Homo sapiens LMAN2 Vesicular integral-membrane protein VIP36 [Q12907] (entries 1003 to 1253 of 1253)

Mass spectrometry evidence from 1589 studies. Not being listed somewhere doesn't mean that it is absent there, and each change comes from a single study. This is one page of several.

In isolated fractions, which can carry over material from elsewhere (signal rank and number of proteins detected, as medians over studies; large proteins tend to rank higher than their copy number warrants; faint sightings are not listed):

ARH-77 cells, cell surface [no. 500 of 2500 (1 study)]
NBL-S cells, plasma membrane [no. 710 of 4800 (1 study)]
stem cells from human exfoliated deciduous teeth, culture medium [no. 470 of 2100 (1 study)]
dermal fibroblasts, extracellular matrix [no. 390 of 1400 (1 study)]
3D bone model, culture medium [no. 500 of 2300 (1 study)]
MEG-01 cells, secretome [no. 510 of 2300 (1 study)]
IMR-90 cells, lysosomes [no. 390 of 1300 (1 study)]
BJ fibroblasts, protein aggregates [no. 420 of 1500 (1 study)]
NCI-H358 tumoroids, extracellular matrix extract [no. 550 of 2500 (1 study)]
IMR-90 cells, insoluble fraction [no. 940 of 7300 (1 study)]
liver, low-speed pellet [no. 660 of 3600 (1 study)]
U2OS cells, mitochondrial membranes [no. 670 of 3600 (1 study)]
keratinocytes, culture medium [no. 450 of 1600 (1 study)]
U2OS cells, nucleus [no. 630 of 3100 (1 study)]
Caco-2 cells, extracellular vesicles [no. 470 of 1700 (1 study)]
ascites, extracellular vesicles [no. 440 of 1500 (1 study)]
K562 cells, lysosomal insoluble fraction [no. 690 of 3600 (1 study)]
16HBE14o- cells, microvesicles (Homo sapiens with Mycobacteroides abscessus) [no. 780 of 4500 (1 study)]
SUIT-2 cells, culture medium [no. 510 of 1900 (1 study)]
KG-1a cells, SMA-resistant membranes [no. 600 of 2700 (1 study)]
MIA PaCa-2 cells, membranes [no. 570 of 2300 (1 study)]
pancreatic cancer cell lines, culture medium [no. 650 of 2900 (2 studies, 190 to 1100)]
appendix, lysosome-enriched fraction [no. 560 of 2100 (1 study)]
kidney organoids, cellular fraction [no. 780 of 4100 (1 study)]
HEK293F cells, cytoplasm [no. 920 of 5700 (1 study)]
pancreatic cancer cell lines, cell surface [no. 730 of 3600 (1 study)]
myotubes, culture medium [no. 610 of 2500 (1 study)]
iPSC-derived cortical neurons, insoluble fraction [no. 700 of 3200 (1 study)]
HCT116 cells, extracellular vesicles [no. 530 of 1800 (1 study)]
K562 cells, mitochondria soluble fraction [no. 580 of 2200 (1 study)]
SiHa cells, cytoplasm [no. 580 of 2200 (1 study)]
U2OS cells, mitochondria-enriched membranes [no. 790 of 3900 (1 study)]
virions (Zaire ebolavirus with Homo sapiens) [no. 740 of 3300 (1 study)]
HEK293T cells, extracellular vesicles [no. 620 of 2300 (4 studies, 72 to 820)]
iPSC-derived astrocytes, culture medium [no. 730 of 3100 (1 study)]
virions (Human betaherpesvirus 5 with Homo sapiens) [no. 700 of 2800 (1 study)]
HEK293T cells, FUS droplets [no. 640 of 2400 (1 study)]
RPE1 cells, chromatin [no. 930 of 4600 (1 study)]
liver, RIPA-soluble fraction [no. 650 of 2200 (1 study)]
SU-DHL-5 cells, chromatin [no. 800 of 3400 (1 study)]
BEL-1 cells, cell surface [no. 660 of 2300 (1 study)]
kidney organoids, extracellular matrix [no. 840 of 3500 (1 study)]
HEK293T cells, lysosomes [no. 740 of 2700 (1 study)]
HCT116 cells, mitochondria [no. 740 of 2700 (1 study)]
fibroblasts, nucleus (Homo sapiens with Murine respirovirus) [no. 1200 of 6600 (1 study)]
foreskin fibroblasts, nucleus [no. 950 of 4500 (1 study)]
fibroblasts, nucleus [no. 1200 of 6600 (1 study)]
colorectal cancer cell lines, culture medium [no. 960 of 4100 (1 study)]
MDA-MB-231 cells, membranes [no. 1000 of 4300 (1 study)]
Huh7 cells, cytoplasm [no. 1200 of 5700 (1 study)]
lung cancer cell lines, culture medium [no. 1000 of 4100 (1 study)]
HCT116 cells, nucleus [no. 1100 of 4700 (1 study)]
HEK293F cells, nucleus [no. 1300 of 5100 (1 study)]
iPSC-derived cardiac fibroblast matrix, decellularized extracellular matrix [no. 1400 of 5700 (1 study)]
cancer-associated fibroblasts, culture medium [no. 1200 of 4100 (1 study)]
naive pluripotent stem cells, chromatin [no. 1500 of 5600 (1 study)]
K562 cells, NP-40-soluble fraction [no. 1600 of 5400 (1 study)]

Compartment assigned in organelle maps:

endoplasmic reticulum [MRC-5 cells, fibroblasts, THP-1 cells]
Golgi apparatus, including endosome and lysosome [HCC827 cells, MCF7 cells, NCI-H322 cells]

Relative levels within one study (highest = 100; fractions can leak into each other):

central nervous system cancer cell lines 100, ovary cancer cell lines 81, breast cancer cell lines 78, pancreas cancer cell lines 73, down to kidney cancer cell lines 48
hCMEC/D3 cells crude membranes 100, hCMEC/D3 cells plasma membrane 79, HBMEC/ciB cells crude membranes 65, HBMEC/ciB cells plasma membrane 49
hepatocytes 100, Kupffer cells 37, hepatic stellate cells 29, liver sinusoidal endothelial cells 15
foreskin fibroblasts 100, induced pluripotent stem cells 57, embryoid bodies 51
SUP-B15 cells cell surface 100, TOM-1 cells cell surface 99, EBV B lymphoblastoid cells cell surface 93, SEM cells cell surface 91, down to REH cells cell surface 12
THP-1 cells 100, MM1 cells 82, HL-60 cells 75, PLB-985 cells 56, down to SET-2 cells 20
SU.86.86 cells 100, TT cells 97, KYSE-270 cells 88, COR-L24 cells 29
AsPC-1 cells 100, PL45 cells 72, Hs 766T cells 57, MIA PaCa-2 cells 33
foreskin fibroblasts 100, 2102Ep cells 52, embryonic stem cells 46
fractions of trophectoderm stem cells: nanovesicles 100, whole 34, extracellular vesicles 21
SK-N-AS cells 100, Jurkat cells 64, CAL-33 cells 56, HEK293T cells 46
HuH-6 cells 100, PLC/PRF/5 cells 98, SNU-387 cells 95, HepG2 cells 90, down to PH5CH hepatocytes 34
MCF7 cells 100, SK-MEL-2 cells 79, LPS141 cells 69, A431 cells 66, down to NCI-H1975 cells 39
AsPC-1 cells 100, SW1990 cells 89, HPAC cells 66, PANC-1 cells 59, down to MIA PaCa-2 cells 32
Huh-6 cells 100, PLC/PRF/5 cells 98, SNU-387 cells 93, HepG2 cells 90, down to PH5CH cells 34
OVSAHO cells 100, CaOV3 cells 93, NIH:OVCAR-3 cells 43, ES-2 cells 36, down to IGROV1 cells 28
T47D cells mitochondria 100, MDA-MB-231 cells mitochondria 30, MCF-12F cells mitochondria 14
NOMO-1 cells 100, K562 cells 55, MOLM-16 cells 39
MCF10A cells 100, BT-549 cells 96, MDA-MB-231 cells 46
fractions of HEK293T cells: REEP5-positive ER membrane vesicles 100, microsomes 27, whole 7
fractions of HEK293T cells: SEC61b-positive ER membrane vesicles 100, microsomes 45, whole 13
fractions of MDA-MB-231 cells: motile vesicles 100, large extracellular vesicles 87, blebbisomes 57, small extracellular vesicles 18

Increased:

6 Gy irradiation (48 h) vs untreated, in PBRM1 knockout cells, in human 1BR3-hTERT immortalized fibroblasts: 1.4× (n=2)
EBV infection (7 days) vs uninfected, in primary B cells isolated from human peripheral blood and cultured: 1.4× (n=3)
EBV infection (14 days) vs uninfected, in primary B cells isolated from human peripheral blood and cultured: 2× (n=3)
EBV infection (28 days) vs uninfected, in primary B cells isolated from human peripheral blood and cultured: 2× (n=3)
ARDS vs healthy control, in sorted CD14++CD16- classical blood monocytes of adults: 2.1× (n=4)
30-day non-survivors vs survivors, baseline plasma in acute decompensation of cirrhosis, in abundant-protein-depleted blood plasma from patients with acute decompensation of cirrhosis: 2.2× (n=50)
adipogenic differentiation (14 days) vs undifferentiated, in human bone marrow-derived mesenchymal stromal cells expanded in culture: 2.1× (n=5)
triple-negative breast tumor vs matched adjacent non-tumor tissue, in surgically resected breast tissue from patients with triple-negative breast cancer: 1.5× (n=9)
96 h after BCR stimulation vs before stimulation, in primary chronic lymphocytic leukemia B cells from peripheral blood of patients, cultured ex vivo: 1.5× (n=6)
cortical organoids (IDMA medium) vs undifferentiated iPSCs, in 10-week cortical organoids differentiated from human induced pluripotent stem cells vs human induced pluripotent stem cells (UCLiOO017-A-1 line): 2.4× (n=3)
cortical organoids (BrainPhys medium) vs undifferentiated iPSCs, in 10-week cortical organoids differentiated from human induced pluripotent stem cells vs human induced pluripotent stem cells (UCLiOO017-A-1 line): 2.2× (n=3)
STM METTL3 inhibitor vs DMSO, in secreted proteins in conditioned medium of cultured human cells: 1.4× (n=4)
STM METTL3 inhibitor vs DMSO, in cultured human cells: 1.5× (n=4)
60 days of differentiation vs undifferentiated stem cells, in human neocortex-derived neuroepithelial stem cell cultures: 1.5× (n=3)
differentiated glioma cells vs glioma stem-like cells, in conditioned medium of patient-derived human glioblastoma cell lines MGG4, MGG6 and MGG8: 3.7× (n=3)
YRDC knockdown vs control knockdown, both in high threonine medium, in human GSC456 glioblastoma stem cells: 1.4× (n=4)
E326K GCase overexpression vs empty vector, in human Flp-In T-REx HEK293 cells inducibly expressing V5-FLAG-tagged GCase or empty vector: 1.4× (n=2)
chronic heat stress 39 °C for 4 days vs 37 °C, Hsp90α knockout, in human HEK293T cells: 1.7× (n=3)
chronic heat stress 39 °C for 4 days vs 37 °C, Hsp90β knockout, in human HEK293T cells: 1.9× (n=3)
MG132 vs DMSO in complete medium, in human HEK293T cells: 2.2× (n=4)
MG132 vs DMSO in cysteine-free medium, in human HEK293T cells: 2.8× (n=4)
LYSET knockout vs wild type, in lysosomes purified from human HEK293T cells: 2.1× (n=3)
day 12 of HC3X differentiation vs day 0 undifferentiated, in human induced pluripotent stem cells undergoing hepatogenic differentiation: 2.4× (n=4)
day 20 of HC3X differentiation vs day 0 undifferentiated, in human induced pluripotent stem cells undergoing hepatogenic differentiation: 2.4× (n=4)
venetoclax-azacitidine resistant subline vs parental, in human HL-60 acute myeloid leukemia cells: 1.6× (n=4)
ionizing radiation-induced senescence vs proliferating cells, in human hTERT RPE-1 retinal pigment epithelial cells: 1.6× (n=4)
poliovirus (4 h) vs mock, in polysomes isolated from human Huh7 cells: 3.2× (n=3)
induced hepatocytes vs iPSCs, both control, in induced hepatocytes differentiated from human iPSCs in culture vs human induced pluripotent stem cells: 1.9× (n=5)
aneurysm tissue without thrombus vs control aorta, in infrarenal abdominal aorta tissue from human adults: 1.7× (n=5)
JC polyomavirus infection (day 21) vs mock infection, in small extracellular vesicles from the supernatant of human iPSC-derived astrocytes: 1.9× (n=4)
JC polyomavirus infection (day 28) vs mock infection, in small extracellular vesicles from the supernatant of human iPSC-derived astrocytes: 1.9× (n=4)
day 60 vs day 5 of maturation, cTnC D65A mutant, in human iPSC-derived cardiomyocytes: 2.4× (n=3)
iPSC-derived endothelial cells (day 21) vs undifferentiated iPSCs, in human iPSC-derived endothelial cells vs human induced pluripotent stem cells: 1.8× (n=3)
day 17 of differentiation vs day 0, in human induced pluripotent stem cells differentiated into keratinocytes in culture: 2.4× (n=5)
day 4 of differentiation vs day 0 iPSCs, in human Ff-I01 iPSCs differentiated into hepatocyte-like cells in 2D culture: 1.9× (n=2)
day 7 of differentiation vs day 0 iPSCs, in human Ff-I01 iPSCs differentiated into hepatocyte-like cells in 2D culture: 2.2× (n=3)
day 9 of differentiation vs day 0 iPSCs, in human Ff-I01 iPSCs differentiated into hepatocyte-like cells in 2D culture: 2.1× (n=3)
day 11 of differentiation vs day 0 iPSCs, in human Ff-I01 iPSCs differentiated into hepatocyte-like cells in 2D culture: 2.5× (n=3); this study has 3 more such comparisons
CTL019 CAR-T cells (3 days) vs no CAR-T cells, non-targeting control, in human JeKo-1 mantle cell lymphoma cells with CRISPR activation: 1.6× (n=3)
ATP6V1E1 knockdown vs non-targeting control, in lysosomes isolated by Lyso-IP from human K562 CRISPRi cells (total lysosomal extract): 1.5× (n=3)
hepatocellular carcinoma vs intrahepatic cholangiocarcinoma on normal liver, in fresh-frozen tumour tissue from patients with liver or bile duct cancers: 1.8× (n=6)
10 nM R1881 vs ethanol vehicle, in human LNCaP cells grown in charcoal-stripped serum medium: 2× (n=3)
compound T (48 h) vs DMSO, in human LNCaP cells: 2× (n=3)
TGF-β1 (10 days) vs untreated, in human MCF10A cells: 1.3× (n=2)
FGF2 (24 h) vs control, in human MCF-7 breast cancer cells: 1.5× (n=3)
radioresistant vs parental (radiosensitive), in human MDA-MB-231 triple-negative breast cancer cells: 1.6× (n=3)
wild-type COX4I1 cDNA vs empty vector, in mitochondria isolated from COX4I1-knockout human MOLM-13 leukemia cells: 1.3× (n=3)
interferon gamma (M1 polarisation) vs M-CSF-only control, in surface proteins of human monocyte-derived macrophages differentiated in culture from CD14+ blood monocytes: 2.1× (n=2)
JWJ-01-306 (5 days) vs DMSO, in human pancreatic ductal adenocarcinoma cells: 1.6× (n=3)
day 59 duct-like organoids vs day 13 pancreatic progenitors, in pancreatic cells differentiated in vitro from human embryonic stem cell line HUES8: 1.6× (n=3)
5 uM brequinar (7 days) vs DMSO, in human PaTu-8902 pancreatic cancer cells: 1.4× (n=3)
5 uM brequinar (24 h) vs DMSO, in human PaTu-8988T pancreatic cancer cells: 1.4× (n=3)
compound T (48 h) vs DMSO, in human PC3 cells: 1.7× (n=3)
doxycycline-induced EWSR1-FLI1 knockdown vs untreated, in human RD-ES Ewing sarcoma cells with doxycycline-inducible EWSR1-FLI1 shRNA: 1.7× (n=3)
day 8 vs day 0 of neuronal induction, 3D culture, in human ReNcell neural stem cells differentiated into neurons: 1.4× (n=2)
day 18 vs day 0 of neuronal induction, 3D culture, in human ReNcell neural stem cells differentiated into neurons: 1.9× (n=2)
10 µM TBBPA vs DMSO (8 days), in in vitro differentiated human SGBS adipocytes: 1.6× (n=4)
retinoic acid in 10% FBS for 6 days vs undifferentiated, in human SH-SY5Y neuroblastoma cells: 1.9× (n=3)
differentiation for 10 days vs undifferentiated, wild type, in human SH-SY5Y neuroblastoma cells: 1.7× (n=3)
2 days after wounding vs 1 day after wounding, in full-thickness skin biopsies from leg wounds of healthy older adults: 1.3× (n=14)
FB23-2 (8 µM, 24 h) vs DMSO, in patient-derived SU-DIPGXIII diffuse midline glioma cells: 2.4× (n=3)
oxaliplatin vs untreated, both with scramble siRNA, in human SW620 colorectal cancer cells: 4.7× (n=3)
oxaliplatin vs untreated, both with OGT knockdown, in human SW620 colorectal cancer cells: 3.3× (n=3)
PMA-differentiated M0 macrophages vs undifferentiated THP-1 monocytes, in PMA-differentiated human THP-1 macrophages vs human THP-1 cells: 1.6× (n=3)
2% DMSO vs N2B27 medium without DMSO, in human naive pluripotent stem cells differentiated in 2D culture toward trophectoderm: 1.5×
DON vs untreated, in human U937 promonocytic cells: 1.4× (n=3)
DON plus prostratin vs untreated, in human U937 promonocytic cells: 1.4× (n=3)
1 nM R1881 for 28 h vs DMSO, in human VCaP prostate cancer cells after 2 days in hormone-deprived medium: 1.5× (n=3)
etoposide-resistant WERI-ETOR vs parental WERI-RB1, in human WERI-RB1 retinoblastoma cells: 3.1× (n=5)

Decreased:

0.1% blood spike-in vs no blood, in cerebrospinal fluid from human donors: 2.8× (n=4)
1% blood spike-in vs no blood, in cerebrospinal fluid from human donors: 14× (n=4)
subarachnoid hemorrhage vs control, in cerebrospinal fluid from human patients: 1.5× (n=4)
primary colorectal carcinoma vs normal adjacent mucosa, in colon tissue of patients with metastatic colorectal cancer: 2.1× (n=4)
neoplastic parenchyma vs histologically healthy acinar parenchyma, in microdissected parenchymal regions of pancreas from pancreatic ductal adenocarcinoma patients: 1.8× (n=9)
1 uM niclosamide vs DMSO, in human foreskin fibroblasts (HFF): 2.2× (n=3, technical repeats)
30 µM cannabidiol for 24 h vs ethanol solvent control, in cultured human granulosa cells from patients undergoing reproductive procedures: 2.3× (n=5)
V8 protease (24 h) vs vehicle control, in culture medium of human HaCaT keratinocytes: 2.1× (n=5)
USP18 knockout vs wild type, both treated with IFN, in human HAP1 cells: quantified only in WT + IFN (n=3)
20 µM berberine vs DMSO control, in human HCT116 colon cancer cells: 3.7× (n=3, technical repeats)
HNF4A DNA-binding domain deletion vs wild type, at day 9, in hepatic progenitor cells (day 9 of differentiation) derived from human embryonic stem cells: 1.8× (n=4)
HNF4A DNA-binding domain deletion vs wild type, at day 16, in immature hepatocytes (day 16 of differentiation) derived from human embryonic stem cells: 1.7× (n=4)
tangle-bearing neurons from Alzheimer's disease vs control neurons, in laser-microdissected hippocampal neurons (CA1 and subiculum) from post-mortem human brain: 2.3× (n=11)
iPSC 201B7 vs parental dermal fibroblasts, in human induced pluripotent stem cells 201B7 vs human dermal fibroblasts HDF1388 in culture: 2.4× (n=3)
TGF-β1 (72 h) vs untreated, in culture medium of human kidney PDGFRβ+ mesenchymal cells: 1.6× (n=3)
squamous cell carcinoma vs adenocarcinoma, in primary non-small cell lung tumours from patients: 1.5× (n=24)
long-term estrogen-deprived (LTED) vs parental, both serum-starved and unstimulated, in human MCF7 breast cancer cells: 1.5× (n=3)
MDA-MB-231 triple-negative breast cancer cells vs non-tumorigenic MCF-10A cells, in human MDA-MB-231 breast cancer cells vs human MCF-10A breast epithelial cells: 2.2× (n=9)
MMP15 siRNA vs control siRNA, in conditioned medium of human MIA PaCa-2 cells: 4.2× (n=3)
pancreatoblastoma vs normal, in formalin-fixed paraffin-embedded pancreas tissue from people: 2.4× (n=9)
pancreatic ductal adenocarcinoma vs normal, in formalin-fixed paraffin-embedded pancreas tissue from people: 3× (n=9)
enlarged cells vs contact-inhibited cells, both in palbociclib for 6 days, in human RPE1 cells arrested in G1 with palbociclib: 1.4× (n=3)
TNF plus cycloheximide (24 h) vs before treatment, in culture supernatant of human THP-1 cells: 1.6× (n=4)
OPE mixture 1:20,000 vs vehicle, in human THP-1 macrophages: 1.7× (n=3)
CKD stage 5 vs healthy controls, in urine of adult people: 2.9× (n=6)
CKD stage 5 vs CKD stage 1, in urine of adult people: 2.4× (n=9)

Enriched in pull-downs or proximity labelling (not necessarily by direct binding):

HA-calnexin pull-down vs HA tag alone, mock-infected, in anti-HA pull-downs from human A549 cells constitutively expressing HA-tagged proteins: 6.4× (n=4)
HA-SARS-CoV-2 ORF3 pull-down vs control pull-down, in anti-HA pull-downs from human A549 cells expressing HA-tagged viral proteins: quantified only in SARS2 ORF3 (n=4)
RP11-433J24.5 microprotein pull-down vs FLAG control, in anti-FLAG pull-downs from human cells expressing FLAG-tagged constructs: quantified only in RP11-433J24.5 bait (n=3)
TurboID-KCNK3 pull-down vs YFP or empty-vector control, in streptavidin pull-downs of biotinylated proteins from human cells expressing TurboID constructs: quantified only in TurboID-KCNK3 (n=4)
APEX-KCNK3 pull-down vs YFP or empty-vector control, in streptavidin pull-downs of biotinylated proteins from human cells expressing APEX constructs: 11× (n=3)
TXNDC15-GFP pull-down vs control IP, in GFP pull-downs from human cultured epithelial cells: 51× (n=2)
x-alk-IAA probe with UV vs DMSO vehicle, in neutravidin pull-downs of clicked probe-labeled proteins from human epithelial cancer cells: quantified only in x-alk-IAA UV (n=4)
x-alk-IAA probe with UV vs without UV, in neutravidin pull-downs of clicked probe-labeled proteins from human epithelial cancer cells: quantified only in x-alk-IAA UV (n=4)
x-alk-TA probe with UV vs without UV, in neutravidin pull-downs of clicked probe-labeled proteins from human epithelial cancer cells: 5× (n=4)
V5-MOSPD2 pull-down vs untagged control pull-down, in anti-V5 nanobody pull-downs from Toxoplasma gondii ME49-infected human foreskin fibroblasts: quantified only in V5-MOSPD2 bait (n=2)
HA lysosome IP vs FLAG control IP, both DMSO-treated, in lysosome immunoprecipitates (LysoIP, HA-tagged) from patient-derived glioblastoma stem-like cells vs FLAG-tag control immunoprecipitates from patient-derived glioblastoma stem-like cells: 3.2× (n=4)
GFP-FIP200 pull-down vs GFP alone, complete medium, in GFP-Trap pull-downs from doxycycline-induced human Flp-In T-REx 293 cells: 4.5× (n=3)
GFP-FIP200 pull-down vs GFP alone, EBSS starvation for 2 h, in GFP-Trap pull-downs from doxycycline-induced human Flp-In T-REx 293 cells: 11× (n=3)
SLC6A8 wild-type pull-down vs GFP alone, in Strep-Tactin pull-downs from human HEK293 Jump-In cells expressing Strep-HA tagged bait: 16× (n=2)
RIPK2-miniTurbo pull-down vs GFP-miniTurbo, both DMSO, in streptavidin pull-downs of miniTurbo proximity labelling in human Flp-In T-REx 293 cells: 2× (n=3)
TMEM192-3xHA vs TMEM192-2xFLAG IP, in parental cells, in lysosome immunoprecipitations from human 293T cells expressing tagged TMEM192: 3.6× (n=4)
TMEM192-3xHA vs TMEM192-2xFLAG IP, in TECPR2 mutant cells, in lysosome immunoprecipitations from human 293T cells expressing tagged TMEM192: 3.1× (n=4)
biotinylated glycoproteins vs non-biotinylated background, parental cells, in culture medium of human 293T cells: quantified only in PAR secretome (n=4)
biotinylated glycoproteins vs non-biotinylated background, TECPR2 mutant cells, in culture medium of human 293T cells: quantified only in MUT secretome (n=4)
ZDHHC15(Y184G) vs wild-type ZDHHC15, both labelled with 20-cPr probe, in probe-labelled, click-enriched proteins from human HEK293T cells overexpressing ZDHHC15: quantified only in Y184G mutant (n=4)
ZDHHC20(Y181G) vs wild-type ZDHHC20, both labelled with 18-Bz probe, in probe-labelled, click-enriched proteins from human HEK293T cells overexpressing ZDHHC20: 2.5× (n=4)
ARL6IP1-FAM134B heterodimer (V1-ARL6IP1/V2-FAM134B) pull-down vs Venus control, in GFP-Trap pull-downs from human HEK293T cells transiently expressing split-Venus constructs: 2.7× (n=3)
late endosome/lysosome APEX2 (LAMTOR1) vs cytosolic APEX2 (NES), in streptavidin pull-downs of APEX2-biotinylated proteins from human HEK293T cells: 2.2× (n=3)
APEX-p62 pull-down vs APEX alone, in APEX proximity-labelling pull-downs from human HEK293T cells: 2.3× (n=5)
PLD3-FLAG pull-down vs untagged PLD3 control, in anti-FLAG pull-downs from human HEK293T cells co-expressing PLD3 and FICD: 19× (n=3)
FICD-FLAG pull-down vs untagged FICD control, in anti-FLAG pull-downs from human HEK293T cells co-expressing FICD and PLD3: 4.6× (n=3)
EMC1-myc (Bpa variants) pull-down vs empty vector control, in anti-myc pull-downs from human HEK293T cells: 3.3× (n=4)
mEGFP-SEC22B pull-down vs mEGFP alone pull-down, in GFP-Trap pull-downs from lentivirally transduced human HUVECs: 18× (n=3)
GFP-TSPN6 pull-down vs GFP alone, in anti-GFP pull-downs from human MCF-7 cells overexpressing GFP-tagged proteins vs anti-GFP pull-downs from human MCF-7 cells overexpressing GFP: 12× (n=4)
673A-Ald probe pull-down vs DMSO no-probe control, in streptavidin pull-downs from human cells with doxycycline-induced NRAS Q61R expression after 14 days of senescence induction: 2.8× (n=4)
OB-b3 probe (1 µM) vs null probe (20 µM), in biotin-azide Neutravidin pull-downs of photo-crosslinked probe-labelled proteins from human SJSA-1 cells: quantified only in OB-b3 probe (n=4)
PP-2 probe (5 µM) vs null probe (20 µM), in biotin-azide Neutravidin pull-downs of photo-crosslinked probe-labelled proteins from human SJSA-1 cells: quantified only in PP-2 probe (n=4)
probe PP-2 vs parent compound without probe, in biotin-neutravidin enrichments of photo-crosslinked, clicked proteins from human SJSA-1 osteosarcoma cells: quantified only in probe (n=4)
GFP-FAM134B pull-down vs GFP alone, in anti-GFP pull-downs from human U2OS cells: quantified only in FAM134B DMSO (n=3)
Rab3b-APEX2 pull-down vs NES-APEX2 pull-down, in streptavidin pull-downs of biotinylated proteins from human umbilical vein endothelial cells (HUVEC): 3.5× (n=3)

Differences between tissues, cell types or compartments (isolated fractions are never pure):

embryonal carcinoma cells vs foreskin fibroblasts, in Homo sapiens: 1.7× lower (n=3)
late vs early endosomes, infected without amphotericin B, in Homo sapiens A549 cells: 3.4× lower (n=3)
adipocyte-fraction EVs vs stromal vascular fraction EVs, in Homo sapiens extracellular vesicles: 6.8× higher (n=11)
density fraction 4 (endo-lysosomal-enriched EVs) vs fraction 1 (plasma membrane-enriched EVs), in extracellular vesicles isolated by density gradient from postmortem brain tissue of individuals with Alzheimer's disease: 2.2× higher (n=8)
density fraction 7 (mitochondria-enriched EVs) vs fraction 4 (endo-lysosomal-enriched EVs), in extracellular vesicles isolated by density gradient from postmortem brain tissue of individuals with Alzheimer's disease: 1.7× higher (n=8)
density fraction 8 vs fraction 1, in extracellular vesicles isolated by density gradient from postmortem brain tissue of individuals with Alzheimer's disease: 2.2× higher (n=5)
membrane/organelle fraction vs cytosol, resting cells, in Homo sapiens CD4+ T cells: 4.1× higher (n=3)
isolated cerebral vessels vs bulk cortical tissue, in cortical brain tissue of healthy adult humans: 3.5× higher (n=4)
extracellular vesicles vs input CSF, in Homo sapiens cerebrospinal fluid: 3.7× lower (n=2, technical repeats)
nucleus vs cytoplasm in mock-infected cells, in Homo sapiens cultured cells: 5.8× lower (n=4)
supermeres vs extracellular vesicle pellet, 2D culture, in conditioned medium of human DiFi colorectal cancer cells: 26× higher (n=3)
non-vesicular fraction vs small EVs, in conditioned medium of human DiFi colorectal cancer cells grown in a 3D hollow-fiber bioreactor: quantified only in Small EVs (n=4)
embryonic stem cells vs foreskin fibroblasts, in Homo sapiens: 2.1× lower (n=3)
fibroblastic foci vs IPF alveoli, in laser-capture microdissected formalin-fixed lung tissue from humans: 1.9× higher (n=12)
fibroblasts vs iPSCs, in Homo sapiens: 1.8× higher (n=3)
foreskin fibroblasts vs H9 embryonic stem cells, in Homo sapiens: 1.7× higher (n=3)
foreskin fibroblasts vs HS980 embryonic stem cells, in Homo sapiens: 1.4× higher (n=3)
HBMEC/ciB vs hCMEC/D3 plasma membrane, in Homo sapiens plasma membrane: 1.6× lower (n=3)
immortalized HCMEC/D3 cells vs primary HBMVEC, in Homo sapiens: 1.6× lower (n=3)
microsomes vs cell lysate, in human HEK293T cells expressing cleavable epitope-tagged REEP5: 3.7× higher (n=3)
microsomes vs cell lysate, in human HEK293T cells expressing cleavable epitope-tagged SEC61b: 3.1× higher (n=3)
hepatic stellate cells vs hepatocytes, in Homo sapiens: 2.5× lower (n=3)
HepG2 cells vs PH5CH hepatocytes, in Homo sapiens: 2.6× higher (n=3)
HT-29 cells vs iPSCs, in Homo sapiens: 1.3× higher (n=3)
Huh-7 Lunet hepatoma cells vs HEK293 cells, in Homo sapiens: 1.5× higher (n=4)
neurites vs somata, wild-type ZNF804A, in Homo sapiens iPSC-derived cortical neurons: 1.8× lower (n=5)
KURAMOCHI vs OVSAHO cells, in Homo sapiens: 3.2× lower (n=6)
KURAMOCHI vs CAOV3 cells, in Homo sapiens: 3× lower (n=6)
liver sinusoidal endothelial cells vs hepatocytes, in Homo sapiens: 6.3× lower (n=3)
blood vessels vs alveoli, in laser-microdissected formalin-fixed paraffin-embedded lung sections from people with idiopathic pulmonary fibrosis: 2.3× lower (n=3)
MCF-7 vs HEK293 cells, in Homo sapiens: 1.9× higher (n=3)
MoVes vs small EVs, in extracellular vesicles from human MDA-MB-231 breast cancer cells: 5.6× higher (n=3)
monocytes vs CD8+ T cells, in Homo sapiens: 1.6× higher (n=4)
islets vs exocrine tissue, non-pregnant, in Homo sapiens: 2.4× lower (n=6)
stroma vs tumor epithelium, in Homo sapiens: 2.3× lower (n=15)
SCC-25 cells vs HSC-6 cells, in Homo sapiens: 2.2× higher (n=3)
extruded nanovesicles vs whole cell lysate, in Homo sapiens trophectoderm stem cells: 2.4× higher (n=5)
extracellular vesicles vs whole cell lysate, in Homo sapiens trophectoderm stem cells: 1.5× lower (n=6)

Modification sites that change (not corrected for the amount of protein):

K125 acetylation (Q12907): HDAC3 knockout with catalytically inactive HDAC3 vs wild type, in human HAP1 cells: 1.4× lower (n=3)
T228 phosphorylation (Q12907): HBSS starvation (1 h) vs fed DMEM, in human A549 cells: 1.6× lower (n=6)